Homo sapiens PZP (Pregnancy zone protein) [P20742]

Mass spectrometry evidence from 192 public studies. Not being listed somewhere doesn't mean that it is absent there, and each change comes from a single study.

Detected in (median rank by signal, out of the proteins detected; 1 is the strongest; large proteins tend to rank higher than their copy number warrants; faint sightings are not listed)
tonsil — rank 62 of 2200 (1 study)
exhaled breath condensate — rank 41 of 270 (1 study)
placenta — rank 140 of 2500 (1 study)
seminal vesicle — rank 140 of 1800 (1 study)
exhaled breath condensate (Homo sapiens with Mycobacterium tuberculosis) — rank 55 of 240 (1 study)
ovary — rank 180 of 2300 (1 study)
thyroid — rank 180 of 2100 (2 studies, 130 to 230)
anus — rank 220 of 2600 (1 study)
placental villi (Homo sapiens with Zika virus) — rank 280 of 3200 (1 study)
tumor interstitial fluid — rank 230 of 2200 (1 study)
placental villi — rank 280 of 3200 (1 study)
appendix — rank 250 of 2000 (1 study)
synovial fluid — rank 120 of 310 (3 studies, 100 to 160)
colon — rank 340 of 2300 (3 studies, 220 to 1800)
blood serum — rank 140 of 400 (23 studies, middle half 82 to 200)
blood plasma — rank 140 of 350 (51 studies, middle half 110 to 180)
uterine fluid — rank 420 of 2400 (1 study)
adrenal gland — rank 530 of 3600 (1 study)
drain fluid — rank 370 of 1500 (1 study)
decidua — rank 450 of 1900 (1 study)
follicular fluid — rank 270 of 590 (2 studies, 79 to 460)
mural thrombus — rank 500 of 1700 (1 study)
surgical drain fluid — rank 530 of 1700 (1 study)
wound fluid — rank 360 of 750 (1 study)
cerebrospinal fluid — rank 490 of 1300 (5 studies, 97 to 950)
thoracic aorta — rank 1100 of 6800 (1 study)
amniotic fluid — rank 560 of 1700 (2 studies, 380 to 740)
tear fluid — rank 710 of 2800 (2 studies, 690 to 720)
aqueous humor — rank 390 of 780 (1 study)
medulla oblongata — rank 750 of 2900 (1 study)
gingival crevicular fluid (Homo sapiens with microbial community) — rank 700 of 2500 (1 study)
prostate — rank 740 of 2500 (1 study)
vitreous humor — rank 400 of 640 (1 study)
pleura — rank 1200 of 5500 (1 study)
carotid atherosclerotic plaque — rank 1100 of 4400 (1 study)
medulloblastoma — rank 1500 of 7200 (1 study)
sonicate fluid — rank 760 of 1900 (2 studies, 650 to 880)
frontal cortex — rank 1300 of 5300 (2 studies, 1200 to 1400)
blood — rank 930 of 2200 (2 studies, 170 to 1700)
breast — rank 1600 of 5900 (3 studies, 530 to 2500)
ovarian tumor — rank 2000 of 8900 (1 study)
synovial membrane — rank 1800 of 7000 (1 study)
bronchoalveolar lavage fluid — rank 970 of 1800 (3 studies, 450 to 2900)
lymph node perfusate — rank 880 of 1500 (1 study)
occipital cortex — rank 1400 of 3800 (1 study)
endometrium — rank 1500 of 4000 (1 study)
parietal cortex — rank 1500 of 3700 (1 study)
mitral valve — rank 1400 of 3000 (1 study)
aortic valve — rank 1600 of 3800 (1 study)
pancreas — rank 1500 of 3300 (2 studies, 150 to 2900)
temporal lobe — rank 1600 of 3800 (1 study)
exocrine pancreas parenchyma — rank 2100 of 5900 (1 study)
pancreatic stroma — rank 2000 of 5300 (1 study)
meninges — rank 1400 of 2800 (2 studies, 1400 to 1500)
skull — rank 1800 of 4200 (2 studies, 590 to 3100)
amnion — rank 1300 of 2100 (1 study)
liver — rank 2200 of 5600 (7 studies, 560 to 3000)
carotid artery — rank 1400 of 2200 (1 study)
subcutaneous adipose tissue — rank 2300 of 4800 (2 studies, 1100 to 3500)
hepatocytes — rank 2300 of 4300 (4 studies, 1400 to 2400)
vertebra bone marrow — rank 2600 of 5400 (1 study)
sputum — rank 1800 of 2600 (1 study)
lung — rank 2900 of 6100 (4 studies, 250 to 5400)
lung tumor — rank 3300 of 6600 (3 studies, 3200 to 4600)
vertebra — rank 3200 of 5700 (1 study)
liver spheroids — rank 3300 of 5900 (1 study)
heart left ventricle — rank 3500 of 5500 (3 studies, 440 to 3800)
metastatic pancreatic ductal adenocarcinoma tumor — rank 4000 of 7000 (1 study)
melanoma — rank 4200 of 7300 (1 study)
liver metastasis — rank 4600 of 7000 (1 study)
colorectal tumor — rank 6400 of 10000 (1 study)
head and neck squamous cell carcinoma tumor — rank 6200 of 9200 (1 study)

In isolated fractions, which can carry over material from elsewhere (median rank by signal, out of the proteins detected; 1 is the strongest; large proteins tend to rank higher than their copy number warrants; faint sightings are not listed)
blood plasma, extracellular vesicles — rank 68 of 730 (7 studies, 15 to 160)
blood serum, depleted of abundant proteins — rank 92 of 650 (10 studies, middle half 54 to 130)
blood plasma, depleted of abundant proteins — rank 100 of 660 (23 studies, middle half 90 to 140)
ascites, depleted of abundant proteins — rank 99 of 420 (1 study)
blood serum, extracellular vesicles (Homo sapiens with Mycobacterium tuberculosis) — rank 120 of 390 (1 study)
ascites, extracellular vesicles — rank 580 of 2400 (2 studies, 320 to 830)

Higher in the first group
extracellular vesicles isolated from human amniotic fluid | term vs second trimester gestation | 8.1× (n=6)
blood plasma from adult human patients with a rare dermatological genetic disease vs blood plasma from adult human control patients | rare dermatological genetic disease patients vs control patients | 3.2× (n=5)
blood plasma from adult humans | pulmonary arterial hypertension vs healthy control | 2.4× (n=76)
serum extracellular vesicles from healthy adult volunteers in a TB risk study | prevalent TB vs controls | 2.1× (n=16)
extracellular vesicles isolated from human serum | prevalent tuberculosis vs controls | 2.1× (n=16)
cerebrospinal fluid of adult women | normotensive pregnancy vs non-pregnant | 5.8× (n=29)
cerebrospinal fluid of adult women | preeclamptic pregnancy vs non-pregnant | 9.7× (n=29)
cerebrospinal fluid from human patients | subarachnoid hemorrhage vs control | 3× (n=4)
full-thickness skin biopsies from leg wounds of healthy older adults | 2 days after wounding vs 1 day after wounding | 1.4× (n=14)

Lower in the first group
serum from mothers in a mother-infant cohort | 3 months postpartum vs third trimester of pregnancy | 22× (n=22)
surgically resected breast tissue from patients with triple-negative breast cancer | triple-negative breast tumor vs matched adjacent non-tumor tissue | 3.2× (n=9)

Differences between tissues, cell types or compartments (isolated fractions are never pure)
Homo sapiens | primary adipocytes vs stromal vascular fraction | 2.3× lower (n=7)
Homo sapiens ascites | EV-rich SEC fraction vs bulk protein SEC fraction | 13× lower (n=12)
Homo sapiens | liver sinusoidal endothelial cells vs hepatocytes | quantified only in Hepatocytes (n=3)